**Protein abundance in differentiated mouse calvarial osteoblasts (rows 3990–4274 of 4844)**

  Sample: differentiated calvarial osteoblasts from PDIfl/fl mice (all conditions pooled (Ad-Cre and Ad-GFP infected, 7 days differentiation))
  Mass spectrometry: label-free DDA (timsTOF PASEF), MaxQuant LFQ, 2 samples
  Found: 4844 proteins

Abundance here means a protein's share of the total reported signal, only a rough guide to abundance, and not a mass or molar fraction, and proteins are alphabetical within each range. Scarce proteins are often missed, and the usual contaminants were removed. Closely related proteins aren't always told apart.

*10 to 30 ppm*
Abcd1; Abcd4; Abhd4; Abi2; Ablim1; Acsl5; Adck1; Adnp; Adprm.
Agfg2; Akap1; Akap8l; Angptl2; Ankrd46; Aplp2; Appl2; Arfgef1; Arid1b.
Arsk; Asb6; Ascc1; Ascc2; Ash2l; Atg16l1; Aup1; B3galt6; B3gat3.
B4galt7; Bckdha; Bckdk; Bcl2l1; Bcs1l; Becn1; Brd4/Brd2; Camlg; Carnmt1.
Ccdc134; Ccn1; Cd80; Cdkn2c; Cebpz; Cep170b; Cgnl1; Chsy1; Clcc1.
Cluh; Cpd; Cpt1c; Ctu2; Cyld; Ddx27; Ddx54; Dhodh; Dhtkd1.
Dip2a; Dip2b; Dis3l2; Dnaaf10; Dnajb12; Dph6; Dtna; Dym; Dync2h1.
Eef1akmt1; Elp5; Emb; Endog; Eno3; Ep300; Epha3/Epha5; Epn2; Exosc10.
Exosc8; Extl3; Fads3; Faim; Fam89b; Fbn1; Fbxo30; Fdft1; Fgfr2.
Frg1; Frmd8; Fundc1; Fzd1; Gabpa; Gas6; Gatad2a; Gca; Gchfr.
Gemin5; Ggta1; Glmn; Glrx2; Glt8d2; Gorab; Gpam; Gpat4; Gpn1.
Gpr89; Gsdme; Gtf2e2; Hacl1; Haghl; Hat1; Heatr5b; Hk2; Hmbs.
Hspb7; Hspbap1; Ifi204; Ifi211/Ifi205a/Mndal; Igfbp7; IntS13; Ints15; Ints2; Ints5.
Iqsec1; Irf2bp1; Irs1; Itpr1; Itprid2; Itsn2; Iws1; Katnb1; Kdm3b.
Kif13a; Klhdc2; Lactb; Lamc1; Larp4; Ldb3; Lix1l; Lpcat1; Lrrc32.
Ltbp1; Ltbp2; Ltbp3; Mak16; Manba; Manea; Map3k2; Map4k3; Mapk13.
Mapkap1; Mcub; Med18; Mettl13; Mettl26; Mios; Mlf2; Mlkl; Mpdz.
Mpv17; Mrpl10; Mrpl2; Mrpl3; Mrtfa; Msh2; Msi1; Mthfr; Mtif2.
Mtmr1; Mtmr12; Mxra8; Myh11; Nadk2; Ncor2; Ndufaf3; Nedd1; Nelfa.
Nf2; Nfic; Nherf1; Nip7; Nob1; Nop16; Notch2; Nrm; Nt5c3a.
Ntan1; Nxt1; Ovca2; Pde4a; Pecr; Pex11b; Phaf1; Phkb; Pi4kb.
Pih1d1; Pip4k2a; Pm20d1; Pnpla6; Pnpo; Pogz; Polr1d; Polr2a; Polr2l.
Pomgnt1; Pomgnt2; Ppil2; Ppil3; Ppp2r5a; Ppp4r1; Prkd1; Prss23; Psmb8.
Ptpmt1; Q8C5K5 (Uncharacterized protein CXorf38 homolog); Qrsl1; Rab3b; Raf1; Rap2a; Rassf2; Rb1cc1; Rbbp5.
Rbm15; Rbm27; Rcor1; Reep3; Reps1; Rfc4; Rftn2; Rhod; Rnd3.
Rp2; Rrm2; Safb2; Samd4b; Samd9l; Sars2; Sdr39u1; Sft2d3; Shroom1.
Slc15a4; Slc1a6; Slc23a2; Slc30a5; Slc38a2; Smtn; Smurf2; Snx14; Sod3.
Spryd7; Ssh3; Stag2; Stxbp2; Tapt1; Tcf25; Tecpr1; Tefm; Tfcp2.
Tgfb3; Tgfbr2; Timm29; Tmem175; Tmem201; Tmem222; Tmem59; Top3b; Trappc13.
Trappc9; Trim2; Trim25; Trmt10c; Trmt1l; Trmu; Ttc21b; Ttc5; Twsg1.
Txnrd2; Ubr3; Uck1; Uck2; Unc5c; Vipas39; Vps41; Wdfy3; Wdr75.
Xpnpep3; Xrcc1; Ypel5; Zc3hav1; Znf22; Znf330.